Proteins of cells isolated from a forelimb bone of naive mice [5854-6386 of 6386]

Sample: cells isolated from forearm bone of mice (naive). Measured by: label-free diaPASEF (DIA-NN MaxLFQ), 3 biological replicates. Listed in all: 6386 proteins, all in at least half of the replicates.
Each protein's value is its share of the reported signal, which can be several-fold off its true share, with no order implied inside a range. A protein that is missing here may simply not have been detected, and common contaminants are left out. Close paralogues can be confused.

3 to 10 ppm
• 0610012G03Rik RIKEN cDNA 0610012G03 gene
• 4933421I07Rik RIKEN cDNA 4933421I07 gene
• Aars2 Alanine--tRNA ligase, mitochondrial
• Abca9 ATP-binding cassette sub-family A member 9
• Abhd4 (Lyso)-N-acylphosphatidylethanolamine lipase
• Abraxas1 BRCA1-A complex subunit Abraxas 1
• Ache Acetylcholinesterase
• Adam15 Disintegrin and metalloproteinase domain-containing protein 15
• Aff1 AF4/FMR2 family member 1
• Ahcyl1 S-adenosylhomocysteine hydrolase-like protein 1
• Aida Axin interactor, dorsalization-associated protein
• Akap1 A-kinase anchor protein 1, mitochondrial
• Akap8l A-kinase anchor protein 8-like
• Alg2 Alpha-1,3/1,6-mannosyltransferase ALG2
• Alg8 Dolichyl pyrophosphate Glc1Man9GlcNAc2 alpha-1,3-glucosyltransferase
• Alkbh3 Alpha-ketoglutarate-dependent dioxygenase alkB homolog 3
• Angptl3 Angiopoietin-related protein 3
• Ankmy2 Ankyrin repeat and MYND domain-containing protein 2
• Ankrd46 Ankyrin repeat domain-containing protein 46
• Antkmt Adenine nucleotide translocase lysine N-methyltransferase
• Antxr2 Anthrax toxin receptor 2
• Ap4s1 AP-4 complex subunit sigma-1
• Ap5m1 AP-5 complex subunit mu-1
• Apoa2 Apolipoprotein A-II
• Arg1 Arginase-1
• Arhgap31 Rho GTPase-activating protein 31
• Arhgef12 Rho guanine nucleotide exchange factor 12
• Arrdc1 Arrestin domain-containing protein 1
• Asb1 Ankyrin repeat and SOCS box protein 1
• Asnsd1 Asparagine synthetase domain-containing protein 1
• Atg2a Autophagy-related protein 2 homolog A
• Atg4a Cysteine protease ATG4A
• Atp1b2 Sodium/potassium-transporting ATPase subunit beta-2
• Atpaf2 ATP synthase mitochondrial F1 complex assembly factor 2
• B3gnt8 UDP-GlcNAc:betaGal beta-1,3-N-acetylglucosaminyltransferase 8
• Bach2 Transcription regulator protein BACH2
• Bag3 BAG family molecular chaperone regulator 3
• Bag4 BAG family molecular chaperone regulator 4
• Baiap2 BAR/IMD domain-containing adapter protein 2
• Bltp3b Bridge-like lipid transfer protein family member 3B
• Bms1 BMS1 homolog, ribosome assembly protein (Yeast)
• Borcs6 BLOC-1-related complex subunit 6
• Brca1 Breast cancer type 1 susceptibility protein homolog
• C2cd2l Phospholipid transfer protein C2CD2L
• C8b Complement component C8 beta chain
• Ca5b Carbonic anhydrase 5B, mitochondrial
• Caap1 Caspase activity and apoptosis inhibitor 1
• Card11 Caspase recruitment domain-containing protein 11
• Card6 Caspase recruitment domain family, member 6
• Carm1 Histone-arginine methyltransferase CARM1
• Casc3 Protein CASC3
• Ccdc117 Coiled-coil domain-containing protein 117
• Ccdc61 Centrosomal protein CCDC61
• Ccnd3 G1/S-specific cyclin-D3
• Cd5 T-cell surface glycoprotein CD5
• Cd72 B-cell differentiation antigen CD72
• Cdan1 Codanin-1
• Cdca2 Cell division cycle-associated protein 2
• Cdca7 Cell division cycle-associated protein 7
• Cdca7l Cell division cycle-associated 7-like protein
• Cdh9 Cadherin-9
• Cdk12 Cyclin-dependent kinase 12
• Cdk17 Cyclin-dependent kinase 17
• Cds2 Phosphatidate cytidylyltransferase 2
• Cenpq Centromere protein Q
• Cep120 Centrosomal protein of 120 kDa
• Cep72 Centrosomal protein of 72 kDa
• Ces1d Carboxylesterase 1D
• Chchd1 Small ribosomal subunit protein mS37
• Chmp6 Charged multivesicular body protein 6
• Chtop Chromatin target of PRMT1 protein
• Cilp2 Cartilage intermediate layer protein 2
• Ckap2l Cytoskeleton-associated protein 2-like
• Clca3a1 Calcium-activated chloride channel regulator 3A-1
• Cldnd1 Claudin domain-containing protein 1
• Clec11a C-type lectin domain family 11 member A
• Clec5a C-type lectin domain family 5 member A
• Clic6 Chloride intracellular channel protein 6
• Clk3 Dual specificity protein kinase CLK3
• Cnnm2 Metal transporter CNNM2
• Cnnm3 Metal transporter CNNM3
• Cnnm4 Metal transporter CNNM4
• Cnst Consortin
• Coa6 Cytochrome c oxidase assembly factor 6 homolog
• Cobll1 Cordon-bleu protein-like 1
• Col4a3 Collagen alpha-3(IV) chain
• Coq3 Ubiquinone biosynthesis O-methyltransferase, mitochondrial
• Cpeb4 Cytoplasmic polyadenylation element-binding protein 4
• Cpsf4 Cleavage and polyadenylation specificity factor subunit 4
• Cradd Death domain-containing protein CRADD
• Cryzl2 Quinone oxidoreductase-like protein 2
• Csf1 Macrophage colony-stimulating factor 1
• Csrp2 Cysteine and glycine-rich protein 2
• Ctc1 CST complex subunit CTC1
• Ctsl Procathepsin L
• Ctsw Cathepsin W
• Ctu1 Cytoplasmic tRNA 2-thiolation protein 1
• Cwc25 Pre-mRNA-splicing factor CWC25 homolog
• Cxcr2 C-X-C chemokine receptor type 2
• Cyhr1 Cysteine and histidine-rich protein 1
• Cyp4f16 Cytochrome P450 CYP4F16
• Cytip Cytohesin-interacting protein
• Dab2 Disabled homolog 2
• Dcaf11 DDB1- and CUL4-associated factor 11
• Dcun1d5 DCN1-like protein 5
• Ddx59 Probable ATP-dependent RNA helicase DDX59
• Dennd4a DENN/MADD domain-containing 4A
• Dgat1 Diacylglycerol O-acyltransferase 1
• Dhx34 Probable ATP-dependent RNA helicase DHX34
• Dhx40 Probable ATP-dependent RNA helicase DHX40
• Diaph3 Protein diaphanous homolog 3
• Dnajb14 DnaJ homolog subfamily B member 14
• Dnajc21 DnaJ homolog subfamily C member 21
• Dnajc24 DnaJ homolog subfamily C member 24
• Dnase1l1 Deoxyribonuclease-1-like 1
• Dolpp1 Dolichyldiphosphatase 1
• Dpt Dermatopontin
• Dpysl4 Dihydropyrimidinase-related protein 4
• DSCC1 Sister chromatid cohesion protein DCC1
• Dtd1 D-aminoacyl-tRNA deacylase 1
• Dusp12 Dual specificity protein phosphatase 12
• Dusp6 Dual specificity protein phosphatase 6
• Ecd Protein ecdysoneless homolog
• Efemp1 EGF-containing fibulin-like extracellular matrix protein 1
• Ehhadh Peroxisomal bifunctional enzyme
• Elovl1 Very long chain fatty acid elongase 1
• Elp5 Elongator complex protein 5
• Enpp6 Glycerophosphocholine cholinephosphodiesterase ENPP6
• Epc1 Enhancer of polycomb homolog 1
• Ephx2 Bifunctional epoxide hydrolase 2
• Ess2 Splicing factor ESS-2 homolog
• Fam210b Protein FAM210B, mitochondrial
• Fam76a Protein FAM76A
• Fbxl8 F-box/LRR-repeat protein 8
• Ferry3 FERRY endosomal RAB5 effector complex subunit 3
• Fgd2 FYVE, RhoGEF and PH domain-containing protein 2
• Fgfr1 Fibroblast growth factor receptor 1
• Fhip1b FHF complex subunit HOOK-interacting protein 1B
• Fhit Bis(5'-adenosyl)-triphosphatase
• Firrm FIGNL1-interacting regulator of recombination and mitosis
• Flt4 Vascular endothelial growth factor receptor 3
• Fntb Protein farnesyltransferase subunit beta
• Ftsj1 tRNA (cytidine(32)/guanosine(34)-2'-O)-methyltransferase
• Fuom Fucose mutarotase
• Fxr2 RNA-binding protein FXR2
• Gabarap Gamma-aminobutyric acid receptor-associated protein
• Galm Galactose mutarotase
• Gbp2 Guanylate-binding protein 2
• Gbp5 Guanylate-binding protein 5
• Gcat 2-amino-3-ketobutyrate coenzyme A ligase, mitochondrial
• Gemin6 Gem-associated protein 6
• Gemin8 Gem-associated protein 8
• Gimap7 GTPase, IMAP family member 7
• Gipc2 PDZ domain-containing protein GIPC2
• Glipr1 Glioma pathogenesis-related protein 1
• Glt8d1 Glycosyltransferase 8 domain-containing protein 1
• Gm50478 Predicted gene, 50478
• Gnpda2 Glucosamine-6-phosphate deaminase 2
• Gpbp1 Vasculin
• Gpc4 Glypican-4
• Gsk3a Glycogen synthase kinase-3 alpha
• Gstm2 Glutathione S-transferase Mu 2
• Gstm4 Glutathione S-transferase Mu 4
• Gstt3 Glutathione S-transferase theta-3
• Gtf2h1 General transcription factor IIH subunit 1
• Gtf3c4 General transcription factor 3C polypeptide 4
• Gtpbp3 5-taurinomethyluridine-[tRNA] synthase subunit GTPB3, mitochondrial
• Gtpbp8 GTP-binding protein 8
• Hace1 E3 ubiquitin-protein ligase HACE1
• Hdgfl3 Hepatoma-derived growth factor-related protein 3
• Heatr6 HEAT repeat-containing protein 6
• Heca Hdc homolog, cell cycle regulator
• Hfe Hereditary hemochromatosis protein homolog
• Hmbox1 Homeobox-containing protein 1
• Hps3 BLOC-2 complex member HPS3
• Hspbap1 HSPB1-associated protein 1
• Htra1 Serine protease HTRA1
• Iba57 Iron-sulfur cluster assembly factor IBA57, mitochondrial
• Ifit1 Antiviral innate immune response effector IFIT1
• Ifitm2 Interferon-induced transmembrane protein 2
• Ift20 Intraflagellar transport protein 20 homolog
• Igfbp7 Insulin-like growth factor-binding protein 7
• Igkv1-99 Immunoglobulin kappa variable 1-99
• Ikbip Inhibitor of nuclear factor kappa-B kinase-interacting protein
• Ikbke Inhibitor of nuclear factor kappa-B kinase subunit epsilon
• Il10rb Interleukin-10 receptor subunit beta
• Ilvbl 2-hydroxyacyl-CoA lyase 2
• Ing1 Inhibitor of growth protein 1
• Ing4 Inhibitor of growth protein 4
• Ino80c INO80 complex subunit C
• Inppl1 Phosphatidylinositol 3,4,5-trisphosphate 5-phosphatase 2
• Itprid2 Protein ITPRID2
• Jagn1 Protein jagunal homolog 1
• Jmjd1c Probable JmjC domain-containing histone demethylation protein 2C
• Jrk Jerky protein
• Jtb Protein JTB
• Kansl3 KAT8 regulatory NSL complex subunit 3
• Kbtbd7 Kelch repeat and BTB (POZ) domain-containing 7
• Kdm1b Lysine-specific histone demethylase 1B
• Klhdc4 Kelch domain-containing protein 4
• Klhl25 Kelch-like protein 25
• Kptn KICSTOR complex protein kaptin
• Kri1 Protein KRI1 homolog
• Kxd1 KxDL motif-containing protein 1
• Kyat3 Kynurenine--oxoglutarate transaminase 3
• Lamtor4 Ragulator complex protein LAMTOR4
• Larp1b La ribonucleoprotein domain family, member 1B
• Lbh Protein LBH
• Lck Proto-oncogene tyrosine-protein kinase LCK
• Leng8 Leukocyte receptor cluster member 8 homolog
• Lgalsl Galectin-related protein
• Lpgat1 Acyl-CoA:lysophosphatidylglycerol acyltransferase 1
• Lrif1 Ligand-dependent nuclear receptor-interacting factor 1
• Lrrc14 Leucine-rich repeat-containing protein 14
• Lrrc8c Volume-regulated anion channel subunit LRRC8C
• Lsm14b Protein LSM14 homolog B
• Ltbp1 Latent-transforming growth factor beta-binding protein 1
• Ltv1 Protein LTV1 homolog
• Luzp2 Leucine zipper protein 2
• Lyrm7 Complex III assembly factor LYRM7
• Lyz1 Lysozyme C-1
• Mad2l1bp MAD2L1-binding protein
• Man1b1 Endoplasmic reticulum mannosyl-oligosaccharide 1,2-alpha-mannosidase
• Man1c1 alpha-1,2-Mannosidase
• Maob Amine oxidase [flavin-containing] B
• Map4k2 Mitogen-activated protein kinase kinase kinase kinase 2
• Map4k4 Mitogen-activated protein kinase kinase kinase kinase 4
• Mau2 MAU2 chromatid cohesion factor homolog
• Mbtd1 MBT domain-containing protein 1
• Mcfd2 Multiple coagulation factor deficiency protein 2 homolog
• Mdm1 Nuclear protein MDM1
• Mea1 Male-enhanced antigen 1
• Med1 Mediator of RNA polymerase II transcription subunit 1
• Med18 Mediator of RNA polymerase II transcription subunit 18
• Med20 Mediator of RNA polymerase II transcription subunit 20
• Med22 Mediator of RNA polymerase II transcription subunit 22
• Med29 Mediator of RNA polymerase II transcription subunit 29
• Med6 Mediator of RNA polymerase II transcription subunit 6
• Megf9 Multiple epidermal growth factor-like domains protein 9
• Mettl16 RNA N(6)-adenosine-methyltransferase METTL16
• Mgat5 Alpha-1,6-mannosylglycoprotein 6-beta-N-acetylglucosaminyltransferase A
• Mgp Matrix Gla protein
• Mgrn1 E3 ubiquitin-protein ligase MGRN1
• Mia Melanoma-derived growth regulatory protein
• Micall1 MICAL-like protein 1
• Micos10 MICOS complex subunit Mic10
• Micu2 Calcium uptake protein 2, mitochondrial
• Mier3 Mesoderm induction early response protein 3
• Mlh1 DNA mismatch repair protein Mlh1
• Mlycd Malonyl-CoA decarboxylase, mitochondrial
• Mmrn2 Multimerin-2
• Mpg DNA-3-methyladenine glycosylase
• Mrpl22 Large ribosomal subunit protein uL22m
• Mrpl32 Large ribosomal subunit protein bL32m
• Mrps18b Small ribosomal subunit protein mS40
• Msantd4 Myb/SANT-like DNA-binding domain-containing protein 4
• Msl2 E3 ubiquitin-protein ligase MSL2
• Mtco1 Cytochrome c oxidase subunit 1
• Mtf2 Metal-response element-binding transcription factor 2
• Mtfp1 Mitochondrial fission process protein 1
• Mturn Maturin
• Mup2 Major urinary protein 2
• Myo15a Unconventional myosin-XV
• N4bp2l1 NEDD4-binding protein 2-like 1
• Naa30 N-alpha-acetyltransferase 30
• Nabp2 SOSS complex subunit B1
• Nck2 Cytoplasmic protein NCK2
• Ncoa1 Nuclear receptor coactivator 1
• Ncoa4 Nuclear receptor coactivator 4
• Ndc1 Nucleoporin NDC1
• Nedd1 Protein NEDD1
• Nemp1 Nuclear envelope integral membrane protein 1
• Nfia Nuclear factor 1 A-type
• Nfkbia NF-kappa-B inhibitor alpha
• Nfrkb Nuclear factor related to kappa-B-binding protein
• Nmd3 60S ribosomal export protein NMD3
• Noc3l Nucleolar complex protein 3 homolog
• Nom1 Nucleolar MIF4G domain-containing protein 1
• Notch3 Neurogenic locus notch homolog protein 3
• Npat Protein NPAT
• Nr2c2 Nuclear receptor subfamily 2 group C member 2
• Nrp1 Neuropilin-1
• Nrros Transforming growth factor beta activator LRRC33
• Nsl1 Kinetochore-associated protein NSL1 homolog
• Nsmce4a Non-structural maintenance of chromosomes element 4
• Nudt22 Uridine diphosphate glucose pyrophosphatase NUDT22
• Nuf2 Kinetochore protein Nuf2
• Nup42 Nucleoporin NUP42
• Oasl1 2'-5'-oligoadenylate synthase-like protein 1
• Ogfod1 Prolyl 3-hydroxylase OGFOD1
• Olr1 Oxidized low-density lipoprotein receptor 1
• Orc4 Origin recognition complex subunit 4
• Ovca2 Esterase OVCA2
• P4ha2 Prolyl 4-hydroxylase subunit alpha-2
• Pacs2 Phosphofurin acidic cluster sorting protein 2
• Pars2 Probable proline--tRNA ligase, mitochondrial
• Paxx Protein PAXX
• Pcid2 PCI domain-containing protein 2
• Pcmtd2 Protein-L-isoaspartate O-methyltransferase domain-containing protein 2
• Pctp Phosphatidylcholine transfer protein
• Pdgfrb Platelet-derived growth factor receptor beta
• Pdlim3 PDZ and LIM domain protein 3
• Pdp2 [Pyruvate dehydrogenase [acetyl-transferring]]-phosphatase 2, mitochondrial
• Pdrg1 p53 and DNA damage-regulated protein 1
• Pex11b Peroxisomal membrane protein 11B
• Pex39 Peroxisomal biogenesis factor 39
• Phactr2 Phosphatase and actin regulator
• Pi4kb Phosphatidylinositol 4-kinase beta
• Pigq Phosphatidylinositol N-acetylglucosaminyltransferase subunit Q
• Pilrb Paired immunoglobulin-like type 2 receptor beta
• Pinx1 PIN2/TERF1-interacting telomerase inhibitor 1
• Pip4p1 Type 1 phosphatidylinositol 4,5-bisphosphate 4-phosphatase
• Pir Pirin
• Pkhd1l1 Fibrocystin-L
• Plcb1 1-phosphatidylinositol 4,5-bisphosphate phosphodiesterase beta-1
• Pms1 PMS1 homolog 1, mismatch repair system component
• Pnpla6 Patatin-like phospholipase domain-containing protein 6
• Poglut3 Protein O-glucosyltransferase 3
• Pogz Pogo transposable element with ZNF domain
• Pold4 DNA polymerase delta subunit 4
• Ppan Suppressor of SWI4 1 homolog
• Ppm1d Protein phosphatase 1D
• Ppp1r14b Protein phosphatase 1 regulatory subunit 14B
• Ppp2r2d Serine/threonine-protein phosphatase 2A 55 kDa regulatory subunit B delta isoform
• Pptc7 Protein phosphatase PTC7 homolog
• Pradc1 Protease-associated domain-containing protein 1
• Prdm10 PR domain zinc finger protein 10
• Prkci Protein kinase C iota type
• Prkrip1 PRKR-interacting protein 1
• Prmt7 Protein arginine N-methyltransferase 7
• Psmc3ip Homologous-pairing protein 2 homolog
• Ptar1 Protein prenyltransferase alpha subunit repeat-containing 1
• Pter N-acetyltaurine hydrolase
• Ptpmt1 Phosphatidylglycerophosphatase and protein-tyrosine phosphatase 1
• Q3UE31 Uncharacterized protein KIAA0930 homolog
• Q80X32 UPF0461 protein C5orf24 homolog
• Q8BGC1 UPF0489 protein C5orf22 homolog
• Q8C3W1 Uncharacterized protein C1orf198 homolog
• Q8R3Y5 Uncharacterized protein C19orf47 homolog
• Q9CYI0 Protein Njmu-R1
• Rab11fip5 Rab11 family-interacting protein 5
• Rab28 Ras-related protein Rab-28
• Rad17 Cell cycle checkpoint protein RAD17
• Ralbp1 RalA-binding protein 1
• Rapgef6 Rap guanine nucleotide exchange factor (GEF) 6
• Rasal3 RAS protein activator like-3
• Rassf3 Ras association domain-containing protein 3
• Rbm19 Probable RNA-binding protein 19
• Rbp1 Retinol-binding protein 1
• Rbpj Recombining binding protein suppressor of hairless
• Rbpms2/Rbpms RNA-binding protein with multiple splicing 2
• Rchy1 RING finger and CHY zinc finger domain-containing protein 1
• Rdh13 Retinol dehydrogenase 13
• Recql ATP-dependent DNA helicase Q1
• Reep6 Receptor expression-enhancing protein 6
• Reps2 RalBP1-associated Eps domain-containing protein 2
• Rfesd Rieske domain-containing protein
• Rgl2 Ral guanine nucleotide dissociation stimulator-like 2
• Rgs3 Regulator of G-protein signaling 3
• Rictor Rapamycin-insensitive companion of mTOR
• Rimoc1 RAB7A-interacting MON1-CCZ1 complex subunit 1
• Rnf115 E3 ubiquitin-protein ligase RNF115
• Rnf169 E3 ubiquitin-protein ligase RNF169
• Rnf7 RING-box protein 2
• Rptor Regulatory-associated protein of mTOR
• Rpusd2 Pseudouridylate synthase RPUSD2
• Rrm2b Ribonucleoside-diphosphate reductase subunit M2 B
• Rsrp1 Arginine/serine-rich protein 1
• Rusf1 RUS family member 1
• Rxra/Rxrb Retinoic acid receptor RXR-alpha
• Sdhaf4 Succinate dehydrogenase assembly factor 4, mitochondrial
• Secisbp2 Selenocysteine insertion sequence-binding protein 2
• Senp3 Sentrin-specific protease 3
• Septin4 Septin-4
• Serhl Serine hydrolase-like protein
• Serpinf2 Alpha-2-antiplasmin
• Sfr1 Swi5-dependent recombination DNA repair protein 1 homolog
• Sfxn2 Sideroflexin-2
• Sgca Alpha-sarcoglycan
• Sgo1 Shugoshin 1
• Siglec10 Sialic acid-binding Ig-like lectin 10
• Sipa1l2 Signal-induced proliferation-associated 1-like protein 2
• Slc12a6 Solute carrier family 12 member 6
• Slc17a5 Sialin
• Slc20a1 Sodium-dependent phosphate transporter 1
• Slc25a42 Mitochondrial coenzyme A transporter SLC25A42
• Slc2a6 Solute carrier family 2, facilitated glucose transporter member 6
• Slc30a7 Zinc transporter 7
• Slc33a1 Acetyl-coenzyme A transporter 1
• Slc35b1 Solute carrier family 35 member B1
• Slc35b2 Adenosine 3'-phospho 5'-phosphosulfate transporter 1
• Slc38a10 Solute carrier family 38 member 10
• Slc43a2 Large neutral amino acids transporter small subunit 4
• Slc66a3 Solute carrier family 66 member 3
• Slco2b1 Solute carrier organic anion transporter family member 2B1
• Smarcad1 SWI/SNF-related matrix-associated actin-dependent regulator of chromatin subfamily A containing DEAD/H box 1
• Smg8 Nonsense-mediated mRNA decay factor SMG8
• Snapin SNARE-associated protein Snapin
• Sos2 Son of sevenless homolog 2
• Sowahc Ankyrin repeat domain-containing protein SOWAHC
• Sparcl1 SPARC-like protein 1
• Spdl1 Protein Spindly
• Stfa3 Stefin-3
• Stk11ip Serine/threonine-protein kinase 11-interacting protein
• Stk16 Serine/threonine-protein kinase 16
• Suds3 Sin3 histone deacetylase corepressor complex component SDS3
• Sugct Succinyl-CoA:glutarate CoA-transferase
• Sumf2 Inactive C-alpha-formylglycine-generating enzyme 2
• Surf2 Surfeit locus protein 2
• Sytl5 Synaptotagmin-like protein 5
• Syvn1 E3 ubiquitin-protein ligase synoviolin
• Tank TRAF family member-associated NF-kappa-B activator
• Tax1bp3 Tax1-binding protein 3
• Tbc1d2 TBC1 domain family member 2A
• Tbck TBC domain-containing protein kinase-like protein
• Tbp TATA-box-binding protein
• Tbxas1 Thromboxane-A synthase
• Tdp1 Tyrosyl-DNA phosphodiesterase 1
• Tdp2 Tyrosyl-DNA phosphodiesterase 2
• Tdrd7 Tudor domain-containing protein 7
• Tesc Calcineurin B homologous protein 3
• Tgfbr2 TGF-beta receptor type-2
• Tha1 L-threonine aldolase
• Thg1l Probable tRNA(His) guanylyltransferase
• Timm22 Mitochondrial import inner membrane translocase subunit Tim22
• Timmdc1 Complex I assembly factor TIMMDC1, mitochondrial
• Tlcd4 TLC domain-containing protein 4
• Tlr2 Toll-like receptor 2
• Tmem106b Transmembrane protein 106B
• Tmem143 Transmembrane protein 143
• Tmem165 Putative divalent cation/proton antiporter TMEM165
• Tmem186 Transmembrane protein 186
• Tmem19 Transmembrane protein 19
• Tmem40 Transmembrane protein 40
• Tmem59 Transmembrane protein 59
• Tmtc3 Protein O-mannosyl-transferase TMTC3
• Tnfrsf1a Tumor necrosis factor receptor superfamily member 1A
• Tnfrsf21 Tumor necrosis factor receptor superfamily member 21
• Tnfsf13b Tumor necrosis factor ligand superfamily member 13B
• Tnrc18 Trinucleotide repeat-containing gene 18 protein
• Tnrc6a Trinucleotide repeat-containing gene 6A protein
• Tp53rkb EKC/KEOPS complex subunit Tp53rkb
• Tpk1 Thiamine pyrophosphokinase 1
• Tpmt Thiopurine S-methyltransferase
• Trak2 Trafficking protein, kinesin-binding 2
• Trappc10 Trafficking protein particle complex subunit 10
• Trappc13 Trafficking protein particle complex subunit 13
• Trappc2 Trafficking protein particle complex subunit 2
• Trmt6 tRNA (adenine(58)-N(1))-methyltransferase non-catalytic subunit TRM6
• Trp53i11 Tumor protein p53-inducible protein 11
• Trpm5 Transient receptor potential cation channel subfamily M member 5
• Tsc22d3 TSC22 domain family protein 3
• Ttc33 Tetratricopeptide repeat protein 33
• Ttc7a Tetratricopeptide repeat protein 7A
• Ttk Dual specificity protein kinase TTK
• Tut1 Speckle targeted PIP5K1A-regulated poly(A) polymerase
• Txndc15 Thioredoxin domain-containing protein 15
• Ube2j2 Ubiquitin-conjugating enzyme E2 J2
• Ubn1 Ubinuclein-1
• Ubr3 E3 ubiquitin-protein ligase UBR3
• Ubtd2/Ubtd1 Ubiquitin domain-containing protein 2
• Ucp1 Mitochondrial brown fat uncoupling protein 1
• Uevld Ubiquitin-conjugating enzyme E2 variant 3
• Unc119 Protein unc-119 homolog A
• Uqcc1 Ubiquinol-cytochrome c reductase complex assembly factor 1
• Uqcc5 Ubiquinol-cytochrome c reductase complex assembly factor 5
• Urgcp Up-regulator of cell proliferation
• Usb1 U6 snRNA phosphodiesterase 1
• Usp1 Ubiquitin carboxyl-terminal hydrolase 1
• Usp32 Ubiquitin carboxyl-terminal hydrolase 32
• Usp34 Ubiquitin carboxyl-terminal hydrolase 34
• Usp48 Ubiquitin carboxyl-terminal hydrolase 48
• Usp9y Ubiquitin carboxyl-terminal hydrolase 9Y
• Utp6 U3 small nucleolar RNA-associated protein 6 homolog
• Vhl von Hippel-Lindau disease tumor suppressor
• Vps37a Vacuolar protein sorting-associated protein 37A
• Vps37b Vacuolar protein sorting-associated protein 37B
• Vps37c Vacuolar protein sorting-associated protein 37C
• Vps50 Syndetin
• Wbp4 WW domain-binding protein 4
• Wdr90 WD repeat-containing protein 90
• Xaf1 XIAP-associated factor 1
• Xirp2 Xin actin-binding repeat-containing protein 2
• Xkr4 XK-related protein 4
• Xpa DNA repair protein complementing XP-A cells homolog
• Yif1b Protein YIF1B
• Yipf6 Protein YIPF6
• Yju2 Splicing factor YJU2
• Ypel5 Protein yippee-like 5
• Zbtb2 Zinc finger and BTB domain-containing 2
• Zdhhc3 Palmitoyltransferase ZDHHC3
• Zfand5 AN1-type zinc finger protein 5
• Zfp217 Zinc finger protein 217
• Zfp646 Zinc finger protein 646
• Znf131 Zinc finger protein 131
• Znf346 Zinc finger protein 346
• Znf385a Zinc finger protein 385A
• Znf524 Zinc finger protein 524
• Znf687 Zinc finger protein 687

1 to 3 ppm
• Akt3 RAC-gamma serine/threonine-protein kinase
• Bdp1 Transcription factor TFIIIB component B'' homolog
• Cep95 Centrosomal protein of 95 kDa
• Cnot6 CCR4-NOT transcription complex subunit 6
• Csf1r Macrophage colony-stimulating factor 1 receptor
• Dcun1d3 DCN1-like protein 3
• Ddx31 ATP-dependent DNA helicase DDX31
• Ect2 Protein ECT2
• Eif1a Eukaryotic translation initiation factor 1A
• Fbxl15 F-box/LRR-repeat protein 15
• Fig4 Polyphosphoinositide phosphatase
• Iglon5 IgLON family member 5
• Il6st Interleukin-6 receptor subunit beta
• Ireb2 Iron-responsive element-binding protein 2
• Itga10 Integrin, alpha 10
• Kdelr2 ER lumen protein-retaining receptor 2
• Ldlrap1 Low density lipoprotein receptor adapter protein 1
• Malsu1 Mitochondrial assembly of ribosomal large subunit protein 1
• Mfsd1 Lysosomal dipeptide transporter MFSD1
• Mrpl52 Large ribosomal subunit protein mL52
• Nkapd1 NKAP domain-containing 1
• Pank2 Pantothenate kinase 2, mitochondrial
• Plcb4 1-phosphatidylinositol 4,5-bisphosphate phosphodiesterase
• Rnf11 RING finger protein 11
• RO60 RNA-binding protein Ro60
• Slc36a1 Proton-coupled amino acid transporter 1
• Supt7l STAGA complex 65 subunit gamma
• Ttc32 Tetratricopeptide repeat protein 32
• Unc119b Protein unc-119 homolog B
• Usp38 Ubiquitin carboxyl-terminal hydrolase 38
• Yipf5 Protein YIPF5
• Zfp729a Zinc finger protein 729a
• Zhx2 Zinc fingers and homeoboxes protein 2
• Znf654 Zinc finger protein 654